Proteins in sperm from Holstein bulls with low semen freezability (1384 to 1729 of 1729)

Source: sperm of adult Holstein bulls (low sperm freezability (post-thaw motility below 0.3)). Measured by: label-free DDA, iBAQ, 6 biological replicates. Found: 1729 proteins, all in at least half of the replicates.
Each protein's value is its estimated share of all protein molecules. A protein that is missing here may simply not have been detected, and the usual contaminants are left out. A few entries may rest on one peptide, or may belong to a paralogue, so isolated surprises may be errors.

gene	accession	protein	amount (ppm)	found_in
FER	A0A3Q1LQ68	Tyrosine-protein kinase	4.9	6/6
PGS1	Q2KJ28	CDP-diacylglycerol--glycerol-3-phosphate 3-phosphatidyltransferase, mitochondrial	4.9	6/6
ACLY	Q32PF2	ATP-citrate synthase	4.9	6/6
C15H11orf42	E1BJG7	Chromosome 15 C11orf42 homolog	4.9	6/6
SGTA	Q32LM2	Small glutamine-rich tetratricopeptide repeat-containing protein alpha	4.8	3/6
LOC505773	F1N591	Protein kinase cAMP-dependent X-linked catalytic subunit	4.8	6/6
DOCK9	F1MQ43	Dedicator of cytokinesis 9	4.7	4/6
RNASE10	Q70IB2	Inactive ribonuclease-like protein 10	4.6	4/6
GUSB	A0A3Q1LMC1	Beta-glucuronidase	4.6	4/6
CPD	E1BLR9	Carboxypeptidase D	4.6	6/6
SKP1	Q3ZCF3	S-phase kinase-associated protein 1	4.5	4/6
EFR3A	F1MLD7	Protein EFR3 homolog A	4.5	5/6
LDHB	Q5E9B1	L-lactate dehydrogenase B chain	4.4	5/6
VNN1	Q58CQ9	Pantetheinase	4.4	5/6
SPATA4	Q3SZH4	Spermatogenesis-associated protein 4	4.4	4/6
MYCBPAP	F1N5M9	MYCBP associated protein	4.4	6/6
LOC132343038	A0A3Q1M7U3	Uncharacterized protein	4.3	4/6
NPEPL1	Q3SWX3	Probable aminopeptidase NPEPL1	4.3	6/6
PCSK4	G5E527	Proprotein convertase subtilisin/kexin type 4	4.3	5/6
CAPZA2	Q5E997	F-actin-capping protein subunit alpha-2	4.3	6/6
SURF1	A0A3Q1MQS6	SURF1-like protein	4.3	4/6
LOC112442305	A0A3Q1MSC5	MSP domain-containing protein	4.3	6/6
Q2NKZ5	Q2NKZ5	Probable cystatin-15	4.1	4/6
PDHA1	A7MB35	Pyruvate dehydrogenase E1 component subunit alpha, somatic form, mitochondrial	4.1	6/6
EEFSEC	A3KN48	Selenocysteine-specific elongation factor	4.1	6/6
ABHD11	Q3SZ73	sn-1-specific diacylglycerol lipase ABHD11	4.1	4/6
PLSCR2	Q3ZBG9	Phospholipid scramblase 2	4.1	3/6
CMPK1	Q2KIW9	UMP-CMP kinase	4.1	5/6
NAGLU	A6QM01	Alpha-N-acetylglucosaminidase	4.1	5/6
DDI1	Q2T9Z1	Protein DDI1 homolog 1	4.1	4/6
NUP98	E1BCV4	Nuclear pore complex protein Nup98-Nup96	4	6/6
RAB4A	Q2TBH7	Ras-related protein Rab-4A	4	5/6
LZTFL1	Q3ZBL4	Leucine zipper transcription factor-like protein 1	4	5/6
TSG101	A3KN51	TSG101 protein	4	4/6
FSCN1	Q3MHK9	Fascin	4	6/6
ACTR2	A7MB62	Actin-related protein 2	4	3/6
STK33	Q0VD22	Serine/threonine-protein kinase 33	4	6/6
PDE10A	A0A3Q1N563	Phosphodiesterase	4	6/6
F1MBL2	F1MBL2		3.9	5/6
SPMAP2L	A0A3Q1MNS9	Sperm microtubule associated protein 2 like	3.9	6/6
LOC526787	F6R1T4	Uncharacterized protein	3.9	6/6
BLVRA	A5D7K0	Biliverdin reductase A	3.9	4/6
ROGDI	Q148F6	Protein rogdi homolog	3.8	5/6
MTHFD1L	Q0VCR7	Monofunctional C1-tetrahydrofolate synthase, mitochondrial	3.8	6/6
GNAI2	A7MBH9	Guanine nucleotide-binding protein G(i) subunit alpha-2	3.8	4/6
CA3	Q3SZX4	Carbonic anhydrase 3	3.8	4/6
OSBP2	E1B7M8	Oxysterol-binding protein	3.8	6/6
APEH	P80227	Acylamino-acid-releasing enzyme	3.8	5/6
MACROD1	Q2KHU5	ADP-ribose glycohydrolase MACROD1	3.8	4/6
RAB4B	Q0II28	Ras-related protein Rab-4	3.8	5/6
CLN5	Q1ZYR0	Bis(monoacylglycero)phosphate synthase CLN5	3.7	6/6
CFAP221	G3MZ93	Cilia and flagella associated protein 221	3.7	3/6
CST3	P01035	Cystatin-C	3.7	3/6
C18H16orf78	Q2KIU4	Hypotheical protein LOC780820	3.7	5/6
TIPRL	Q29RT7	TIP41-like protein	3.7	5/6
MGC134563	Q2YDH5	Uncharacterized protein MGC134563	3.7	6/6
CCDC146	A0A3Q1MCL2	Coiled-coil domain containing 146	3.7	6/6
PMFBP1	F1MT15	Polyamine modulated factor 1 binding protein 1	3.7	6/6
SPZ1	Q32L17	Spermatogenic leucine zipper protein 1	3.6	5/6
IVD	Q3SZI8	Isovaleryl-CoA dehydrogenase, mitochondrial	3.6	5/6
TMPRSS12	A0A3Q1M0B8	Transmembrane serine protease 12	3.6	4/6
GALC	A0A3Q1MP01	Galactocerebrosidase	3.6	6/6
LRRK2	E1BPU0	Leucine-rich repeat serine/threonine-protein kinase 2	3.6	6/6
ATP2A2	F1MPR3	Calcium-transporting ATPase	3.6	6/6
KERA	O62702	Keratocan	3.6	6/6
SPAG16	F1MQS5	Sperm associated antigen 16	3.6	5/6
FAM78A	A5PJ92	C9ORF59 protein	3.6	5/6
TRAPPC1	Q17QI1	Trafficking protein particle complex subunit 1	3.6	5/6
CTDNEP1	Q1RMV9	CTD nuclear envelope phosphatase 1	3.6	3/6
TNFAIP2	E1BJZ6	Tumor necrosis factor alpha-induced protein 2	3.5	6/6
PPP5C	F1N719	Serine/threonine-protein phosphatase	3.5	4/6
FBXW9	Q2T9T9	F-box/WD repeat-containing protein 9	3.5	5/6
DTYMK	F1MJB1	dTMP kinase	3.5	3/6
KCNU1	C6KH61	Potassium channel subfamily U member 1	3.5	6/6
KYAT3	Q0P5G4	Kynurenine--oxoglutarate transaminase 3	3.4	4/6
QPCTL	Q0V8G3	Glutaminyl-peptide cyclotransferase-like protein	3.4	4/6
MPST	Q3MHG3	Sulfurtransferase	3.4	6/6
VTA1	Q32L63	Vacuolar protein sorting-associated protein VTA1 homolog	3.3	5/6
SLC17A5	E1B7R3	Sialin	3.3	3/6
PGLYRP1	Q8SPP7	Peptidoglycan recognition protein 1	3.3	4/6
LCMT1	Q3T0H0	Leucine carboxyl methyltransferase 1	3.3	6/6
RANBP17	F1MT40	RAN binding protein 17	3.2	6/6
SAMD15	G3N2M8	Sterile alpha motif domain containing 15	3.2	6/6
G3N2F5	G3N2F5		3.2	3/6
GCLM	Q2T9Y6	Glutamate--cysteine ligase regulatory subunit	3.2	4/6
NDUFAF5	F1MQP4	Arginine-hydroxylase NDUFAF5, mitochondrial	3.2	3/6
UBE2J1	F1MBQ2	Ubiquitin-conjugating enzyme E2 J1	3.2	6/6
ADA	A6H7A2	Adenosine deaminase	3.1	4/6
PIGR	P81265	Polymeric immunoglobulin receptor	3.1	4/6
TSKS	Q2YDP0	Testis-specific serine kinase substrate	3.1	5/6
PRKCSH	Q28034	Glucosidase 2 subunit beta	3.1	4/6
KLHDC9	E1BN42	Kelch domain-containing protein 9	3	4/6
MATN4	A0A3Q1LP67	Matrilin-4	3	6/6
DCI	Q2NL38	Enoyl-CoA delta isomerase 1, mitochondrial	3	6/6
SPATC1L	Q2TBG1	Chromosome 21 open reading frame 56 ortholog	3	4/6
ENPP4	A2VDP5	Bis(5'-adenosyl)-triphosphatase ENPP4	3	4/6
ACOT2	A6QQA9	ACOT2 protein	3	6/6
PTPRA	A0A3Q1MK12	Receptor-type tyrosine-protein phosphatase alpha	3	4/6
SCAMP3	Q58DR5	Secretory carrier-associated membrane protein 3	3	4/6
HACD3	A7YY55	Very-long-chain (3R)-3-hydroxyacyl-CoA dehydratase 3	2.9	4/6
PPP2R5C	A0A3Q1LY55	Serine/threonine-protein phosphatase 2A 56 kDa regulatory subunit	2.9	4/6
SPTBN1	A0A3Q1MXU7	Spectrin beta chain	2.9	4/6
STOM	A8E4P3	STOM protein	2.9	3/6
LXN	F1N120	Latexin	2.9	3/6
TMEM209	E1BBC2	Transmembrane protein 209	2.9	6/6
MGC140461	A4IF76	MGC140461 protein	2.9	3/6
TXNL1	Q0II43	Thioredoxin-like protein 1	2.8	5/6
BPIFB1	Q8SPF8	BPI fold-containing family B member 1	2.8	4/6
PTPN11	F1N339	Tyrosine-protein phosphatase non-receptor type	2.8	4/6
CCDC83	Q2TA00	Coiled-coil domain-containing protein 83	2.8	4/6
SRPK1	E1BNV4	non-specific serine/threonine protein kinase	2.8	4/6
DARS1	Q3SYZ4	Aspartate--tRNA ligase, cytoplasmic	2.8	5/6
PRNP	K7ZJV0	Major prion protein	2.8	3/6
PDCL2	Q32LN3	Phosducin-like protein 2	2.8	3/6
CMTM6	Q3ZBE8	CKLF-like MARVEL transmembrane domain containing 6	2.7	3/6
UBA1	A3KMV5	Ubiquitin-like modifier-activating enzyme 1	2.7	6/6
PDXDC1	A7MBC2	Pyridoxal-dependent decarboxylase domain-containing protein 1	2.7	5/6
MBLAC2	A5PJT0	Acyl-coenzyme A thioesterase MBLAC2	2.7	5/6
CLDN4	Q6BBL6	Claudin-4	2.7	3/6
LOC101904413	E1BC61	Polycystin family receptor for egg jelly	2.7	6/6
TLCD3A	A2VDS3	Hypothetical LOC508425	2.7	5/6
TRIM45	Q5BIM1	E3 ubiquitin-protein ligase TRIM45	2.7	4/6
DLEC1	E1BIA4	DLEC1 cilia and flagella associated protein	2.7	6/6
GNS	Q1LZH9	N-acetylglucosamine-6-sulfatase	2.6	4/6
SLC2A1	P27674	Solute carrier family 2, facilitated glucose transporter member 1	2.6	3/6
HSPA4	E1BBY7	Heat shock 70 kDa protein 4	2.6	6/6
JAM3	A7YW22	Junctional adhesion molecule C	2.6	4/6
LOC536660	F1N0B2	Phospholipid-transporting ATPase	2.5	6/6
STIP1	Q3ZBZ8	Stress-induced-phosphoprotein 1	2.5	3/6
FASN	Q71SP7	Fatty acid synthase	2.5	3/6
CIMAP1B	Q3ZBU8	Sperm tail protein-like	2.5	3/6
CMAS	Q3SZM5	N-acylneuraminate cytidylyltransferase	2.5	6/6
SCAMP2	A6QR35	Secretory carrier-associated membrane protein	2.5	3/6
LRP2	F1N6H1	Low-density lipoprotein receptor-related protein 2	2.4	6/6
NPTN	Q0VD06	Neuroplastin	2.4	3/6
HARS1/HARS2	Q2KI84	Histidine--tRNA ligase, cytoplasmic	2.4	3/6
CCNY	A6QQM1	CCNY protein	2.4	4/6
A0A3Q1LS97	A0A3Q1LS97		2.4	6/6
SPAG4	Q32LM1	Sperm associated antigen 4	2.4	4/6
PLCD4	P21671	1-phosphatidylinositol 4,5-bisphosphate phosphodiesterase delta-4	2.3	6/6
GRHPR	F1MB84	Glyoxylate reductase/hydroxypyruvate reductase	2.3	4/6
PLOD1	O77588	Procollagen-lysine,2-oxoglutarate 5-dioxygenase 1	2.3	6/6
F1MTT5	F1MTT5		2.3	4/6
PDXK	Q0II59	Pyridoxal kinase	2.3	6/6
ACTR1B	A4IFE3	Beta-centractin	2.3	3/6
RXRA	A0A3Q1LTY3	Retinoic acid receptor RXR	2.3	3/6
PUDP	A0A3Q1LVT9	Pseudouridine 5'-phosphatase	2.3	4/6
NLRC4	F1MHT9	NLR family CARD domain-containing protein 4	2.3	4/6
NUP210	F1MPW7	Nucleoporin 210	2.3	6/6
CD151	Q3ZBH3	CD151 antigen	2.2	3/6
DAG1	O18738	Dystroglycan 1	2.2	5/6
MLYCD	A5PJC5	Malonyl-CoA decarboxylase, mitochondrial	2.2	4/6
SPATA7	A0A3Q1LJA0	Spermatosis associated 7	2.2	5/6
A0A3Q1LPJ9	A0A3Q1LPJ9	ADAM metallopeptidase domain 20	2.2	5/6
NUP188	F1N6B6	Nucleoporin NUP188	2.2	6/6
THOP1	Q1JPJ8	Thimet oligopeptidase	2.2	4/6
IQANK1	A0A3Q1N3U0	IQ motif and ankyrin repeat containing 1	2.2	5/6
PTGR1	Q3SZJ4	Prostaglandin reductase 1	2.1	3/6
CFAP54	E1BPJ0	Cilia and flagella associated protein 54	2.1	6/6
GLMN	E1BA27	Glomulin, FKBP associated protein	2.1	5/6
DCTN1	A5PKJ3	Dynactin subunit 1	2.1	5/6
MLEC	A6H797	Malectin	2.1	4/6
PDIA6	F6QH94	Protein disulfide-isomerase A6	2.1	4/6
VWA7	Q0V8J4	von Willebrand factor A domain-containing protein 7	2.1	4/6
PTPRK	F1MME1	Receptor-type tyrosine-protein phosphatase kappa	2	3/6
ST3GAL1	A5D960	CMP-N-acetylneuraminate-beta-galactosamide-alpha-2,3-sialyltransferase 1	2	4/6
TBCD	Q28205	Tubulin-specific chaperone D	2	6/6
PRMT5	A7YW45	Protein arginine N-methyltransferase 5	2	5/6
FAM3D	E1BDN9	FAM3 metabolism regulating signaling molecule D	2	3/6
CEP70	F1ME79	Centrosomal protein of 70 kDa	2	6/6
PPME1	Q58DN4	Protein phosphatase methylesterase 1	2	3/6
IFI30	A6QPN6	Gamma-interferon-inducible lysosomal thiol reductase	2	4/6
STX7	Q3ZBT5	Syntaxin-7	2	3/6
EXOC6	A0A3Q1M4P7	Exocyst complex component	2	3/6
CAPZA1	A4FUA8	F-actin-capping protein subunit alpha-1	1.9	4/6
ACSL4	F1MBW3	long-chain-fatty-acid--CoA ligase	1.9	6/6
E1BQ21	E1BQ21		1.9	3/6
LOC522334	G5E5P7	T-complex 11 family, X-linked 2	1.9	4/6
DBNL	A6H7G2	Drebrin-like protein	1.9	6/6
AP1B1	A0A3Q1LMB5	AP complex subunit beta	1.9	3/6
G6PD	A0A3Q1MM55	Glucose-6-phosphate 1-dehydrogenase	1.9	6/6
SORT1	E1BKZ9	Sortilin	1.9	5/6
Tex35	Q2YDP6	Testis-expressed protein 35	1.8	3/6
PROM2	E1BM92	Prominin 2	1.8	5/6
EIF3A	E1B7R4	Eukaryotic translation initiation factor 3 subunit A	1.8	6/6
CSNK1G3	P35509	Casein kinase I isoform gamma-3	1.8	5/6
E1BJT5	E1BJT5		1.8	4/6
A0A3Q1MH13	A0A3Q1MH13		1.8	6/6
MARCHF10	E1BFD3	RING-type E3 ubiquitin transferase	1.8	3/6
CCDC38	F1MCS6	Coiled-coil domain containing 38	1.8	6/6
COPS3	A6H7B5	COP9 signalosome complex subunit 3	1.8	5/6
RACK1	P63243	Small ribosomal subunit protein RACK1	1.8	4/6
RRAS2	A5PKL2	RAS related 2	1.8	4/6
FBXO39	Q32LM4	F-box only protein 39	1.8	4/6
TPT1	Q5E984	Translationally-controlled tumor protein	1.7	3/6
AKAP14	G5E5D8	A-kinase anchoring protein 14	1.7	3/6
PPP4C	A6H772	Serine/threonine-protein phosphatase 4 catalytic subunit	1.7	3/6
RACGAP1	A0A3Q1N6B9	Rac GTPase-activating protein 1	1.7	3/6
IZUMO3	A6QL94	Izumo sperm-egg fusion protein 3	1.6	3/6
WARS1	P17248	Tryptophan--tRNA ligase, cytoplasmic	1.6	4/6
LAMP1	Q05204	Lysosome-associated membrane glycoprotein 1	1.6	3/6
BIN2	A4FUG5	Bridging integrator 2	1.6	6/6
PIP5K1A	A8E4M7	PIP5K1A protein	1.6	3/6
MPDZ	F1MMT3	Multiple PDZ domain protein	1.6	5/6
FAF2	Q2HJD0	FAS-associated factor 2	1.6	6/6
C2	Q3SYW2	Complement C2	1.6	4/6
RARRES1	Q0P5D6	Retinoic acid receptor responder (Tazarotene induced) 1	1.6	3/6
ACTB	P60712	Actin, cytoplasmic 1	1.5	5/6
GSTP1	P28801	Glutathione S-transferase P	1.5	3/6
LOC107131211	G3MZM9	Uncharacterized protein	1.5	4/6
ACY1	Q3T0V2	N-acyl-aliphatic-L-amino acid amidohydrolase	1.5	4/6
C22H3orf20	E1BJV2	Chromosome 22 C3orf20 homolog	1.5	4/6
LRGUK	E1BAV1	Leucine-rich repeat and guanylate kinase domain-containing protein	1.5	4/6
XPNPEP1	Q1JPJ2	Xaa-Pro aminopeptidase 1	1.5	6/6
TKTL1	Q2NL26	Transketolase-like protein 1	1.5	3/6
TWF1	Q56JV6	Twinfilin-1	1.5	4/6
ITGB1	P53712	Integrin beta-1	1.5	3/6
ATP8B3	F1MFC4	Phospholipid-transporting ATPase	1.4	5/6
CTNND1	A0A3Q1M7R4	Catenin delta 1	1.4	5/6
ACP5	E1B8A0	Tartrate-resistant acid phosphatase type 5	1.4	3/6
CD1D	A0A3Q1MEM2	CD1D antigen, d polypeptide	1.4	4/6
ANXA2	P04272	Annexin A2	1.4	4/6
SHC1	Q0IIE2	SHC-transforming protein 1	1.4	3/6
G5E5X3	G5E5X3		1.4	5/6
WDR38	A6QQ82	WD repeat domain 38	1.4	4/6
RAD50	G3X6W2	DNA repair protein RAD50	1.4	5/6
PAICS	F1MN04	Phosphoribosylaminoimidazole carboxylase	1.4	6/6
CNBD2	E1BIR4	Cyclic nucleotide-binding domain-containing protein 2	1.3	3/6
CUX1	A0A3Q1M822	Protein CASP	1.3	4/6
CARM1	A0A3Q1N883	Histone-arginine methyltransferase CARM1	1.3	4/6
CIMAP2	F1MEN5	Ciliary microtubule associated protein 2	1.3	3/6
PTRH2	Q3ZBL5	Peptidyl-tRNA hydrolase 2, mitochondrial	1.3	4/6
MINK1	F6Q3P6	non-specific serine/threonine protein kinase	1.3	4/6
MROH7	F1MME7	Maestro heat like repeat family member 7	1.2	6/6
E1BBU8	E1BBU8	Hyaluronidase	1.2	4/6
CCDC180	F1MZM3	Coiled-coil domain containing 180	1.2	5/6
UBA3	Q0P5I7	NEDD8-activating enzyme E1 catalytic subunit	1.2	4/6
ACTN4	A5D7D1	Alpha-actinin-4	1.2	6/6
FAT2	F1MPF3	Protocadherin Fat 2	1.2	6/6
IGSF5	E1BPQ9	Immunoglobulin superfamily member 5	1.2	3/6
PCDH19	E1BDF9	Protocadherin-19	1.2	4/6
ARRDC5	Q32KX1	Arrestin domain-containing protein 5	1.2	3/6
FLT1	A0A3Q1MF20	Fms related receptor tyrosine kinase 1	1.2	4/6
IL6ST	E1BD36	Interleukin 6 cytokine family signal transducer	1.2	5/6
CANX	A7Z066	Calnexin	1.2	4/6
MCAT	E1BPG0	Malonyl-CoA-acyl carrier protein transacylase, mitochondrial	1.1	3/6
AP1G1	G3MZH4	AP-1 complex subunit gamma	1.1	4/6
ABHD14B	A7YY28	Putative protein-lysine deacylase ABHD14B	1.1	4/6
LMAN1	F1ME46	Lectin, mannose binding 1	1.1	3/6
CPTP	Q0VCQ0	Ceramide-1-phosphate transfer protein	1.1	3/6
CLGN	Q3SYT6	Calmegin	1.1	4/6
RELCH	E1BM42	RAB11 binding and LisH domain, coiled-coil and HEAT repeat containing	1.1	5/6
ESPN	E1BHC8	Espin	1	3/6
MVP	A0A3Q1MFD0	Major vault protein	1	3/6
TUFM	P49410	Elongation factor Tu, mitochondrial	1	4/6
ALDH6A1	Q07536	Methylmalonate-semialdehyde/malonate-semialdehyde dehydrogenase [acylating], mitochondrial	0.98	3/6
TFPI	A0A3Q1NLA0	Tissue factor pathway inhibitor	0.98	3/6
CDCP1	F1MXD2	CUB domain containing protein 1	0.97	3/6
PDILT	E1BP97	Protein disulfide-isomerase-like protein of the testis	0.96	4/6
SLC26A6	A0A3Q1MHK2	Solute carrier family 26 member 6	0.96	3/6
HSPA1A	Q27975	Heat shock 70 kDa protein 1A	0.94	3/6
MYO6	E1BPK6	Unconventional myosin-VI	0.94	4/6
LOC521568	A0A3Q1LXZ2	Multidrug resistance-associated protein 4	0.94	4/6
MARS2	A6H7E1	Methionine--tRNA ligase, mitochondrial	0.93	4/6
MVB12B	A0A3Q1LX63	Multivesicular body subunit 12B	0.93	3/6
HMCN1	E1BE11	Hemicentin-1	0.92	6/6
F1N5D7	F1N5D7	Cyclic nucleotide-binding domain-containing protein	0.91	3/6
MME	E1BPL8	Neprilysin	0.89	3/6
DNASE2	P56541	Deoxyribonuclease-2-alpha	0.88	4/6
DIP2B	F1MLE1	Disco interacting B	0.88	4/6
ADAM7	F1MRA8	ADAM metallopeptidase domain 7	0.87	3/6
PNP	P55859	Purine nucleoside phosphorylase	0.87	3/6
APCDD1	F1MNJ4	Protein APCDD1	0.86	3/6
MEMO1	Q2HJH7	Protein MEMO1	0.86	3/6
IPO4	A4IFB8	IPO4 protein	0.86	6/6
MON2	A0A3Q1M0W2	Protein MON2 homolog	0.86	6/6
VWA8	G3N1G4	von Willebrand factor A domain-containing protein 8	0.86	5/6
E1BE16	E1BE16		0.83	3/6
PSMD5	Q0P5A6	26S proteasome non-ATPase regulatory subunit 5	0.83	4/6
PDCD6IP	E1BKM4	Programmed cell death 6-interacting protein	0.83	4/6
VARS1	E1BLV6	Valine--tRNA ligase	0.81	4/6
OS9	Q3MHX6	Protein OS-9	0.8	5/6
NDC1	A0A3Q1LVB4	Nucleoporin NDC1	0.79	4/6
CMYA5	J9TPF5	Cardiomyopathy-associated protein 5	0.75	6/6
ATP9A	A0A3Q1MTS5	Phospholipid-transporting ATPase	0.75	3/6
A0A3Q1M275	A0A3Q1M275		0.73	4/6
F8	G5E5W1	Coagulation factor VIII	0.71	5/6
EEF1D	A5D989	Elongation factor 1-delta	0.68	4/6
UAP1	A0A3Q1LZ31	UDP-N-acetylhexosamine pyrophosphorylase	0.67	4/6
DCTN4	A0A3Q1MH34	Dynactin subunit 4	0.67	3/6
PROM1	F1MK52	Prominin 1	0.66	3/6
PICALM	A0A3Q1N8I6	Phosphatidylinositol binding clathrin assembly protein	0.64	3/6
PPP4R1	F1MRS1	Serine/threonine-protein phosphatase 4 regulatory subunit 1	0.64	4/6
ERO1B	F1MW08	Endoplasmic reticulum oxidoreductase 1 beta	0.6	3/6
TRIM32	Q0VCP5	E3 ubiquitin-protein ligase TRIM32	0.6	3/6
EIF3M	Q3T148	Eukaryotic translation initiation factor 3 subunit M	0.57	3/6
PLD3	Q2KJJ8	5'-3' exonuclease PLD3	0.57	3/6
F1MHB9	F1MHB9		0.56	4/6
LOC781499	A0A3Q1LPR0	Heterogeneous nuclear ribonucleoprotein A3	0.56	3/6
OMG	Q0IIH3	Oligodendrocyte-myelin glycoprotein	0.56	3/6
CRISP1	E1BC47	Cysteine rich secretory protein 1	0.55	3/6
PPID	P26882	Peptidyl-prolyl cis-trans isomerase D	0.52	6/6
KARS1	F1MMK8	Lysine--tRNA ligase	0.51	3/6
PRKDC	E1BLB6	DNA-dependent protein kinase catalytic subunit	0.5	5/6
PDE1A	P14100	Dual specificity calcium/calmodulin-dependent 3',5'-cyclic nucleotide phosphodiesterase 1A	0.49	3/6
SPTAN1	A0A3Q1LWG5	Spectrin alpha, non-erythrocytic 1	0.48	4/6
CD14	Q95122	Monocyte differentiation antigen CD14	0.47	3/6
WWP2	A3KMV3	E3 ubiquitin-protein ligase	0.47	4/6
CCHCR1	F1N2Z6	Coiled-coil alpha-helical rod protein 1	0.47	4/6
PHGDH	Q5EAD2	D-3-phosphoglycerate dehydrogenase	0.44	3/6
ITM2C	A2VDN0	Integral membrane protein 2C	0.43	3/6
MAN2B1	Q29451	Lysosomal alpha-mannosidase	0.42	4/6
F1MMA3	F1MMA3		0.41	4/6
DNAH14	A0A3Q1N1V4	Dynein axonemal heavy chain 14	0.37	3/6
DNM2	A6H7I5	Dynamin-2	0.37	3/6
LRRC8A	Q08E42	Volume-regulated anion channel subunit LRRC8A	0.37	3/6
FHIP1A	E1BBC1	FHF complex subunit HOOK interacting protein 1A	0.36	3/6
SLC6A6	Q9MZ34	Sodium- and chloride-dependent taurine transporter	0.34	6/6
ARL13B	A0A3Q1N5F7	ADP ribosylation factor like GTPase 13B	0.34	3/6
VCL	F1N789	Vinculin	0.34	3/6
C2CD6	E1BEA6	C2 calcium dependent domain containing 6	0.33	3/6
HERC4	A0A3Q1LS42	Probable E3 ubiquitin-protein ligase HERC4	0.33	3/6
MTHFD2L	E1BNJ2	Methylenetetrahydrofolate dehydrogenase (NADP+ dependent) 2 like	0.3	3/6
GOLGA4	A0A3Q1N365	Golgin A4	0.3	5/6
APPL2	Q1RMW4	DCC-interacting protein 13-beta	0.27	3/6
OXR1	A5PKL1	Oxidation resistance protein 1	0.27	3/6
F1N074	F1N074		0.25	6/6
PLXNB2	A0A3Q1MQ74	Plexin-B2	0.24	3/6
MYO1B	A0A3Q1MU95	Unconventional myosin-Ib	0.24	4/6
G3X6I0	G3X6I0		0.24	3/6
DSP	E1BKT9	Desmoplakin	0.23	3/6
MYO5B	F1MMQ6	Unconventional myosin-Vb	0.23	3/6
LIFR	E1BAT3	Leukemia inhibitory factor receptor	0.22	6/6
PFAS	F1N4K1	Phosphoribosylformylglycinamidine synthase	0.2	3/6
UBR4	E1BHT5	Ubiquitin protein ligase E3 component n-recognin 4	0.19	6/6
MYO1C	Q27966	Unconventional myosin-Ic	0.18	3/6
MYO1D	Q17R14	Unconventional myosin-Id	0.18	3/6
WWP1	Q32PG0	E3 ubiquitin-protein ligase	0.17	3/6
SMOC1	A0JNE0	SPARC related modular calcium binding 1	0.16	4/6
ANXA6	P79134	Annexin A6	0.15	3/6
NAPRT	A5PK51	Nicotinate phosphoribosyltransferase	0.11	5/6
PNPLA7	A0A3Q1M3Y9	Patatin like phospholipase domain containing 7	0.096	3/6
GLG1	A0A3Q1LL67	Golgi apparatus protein 1	0.075	3/6
AGRN	A0A3Q1M5N3	Agrin	0.074	3/6
NBEA	A0A3Q1N0K0	Neurobeachin	0.013	3/6
AHNAK	A0A3Q1NE82	AHNAK nucleoprotein	0.0084	3/6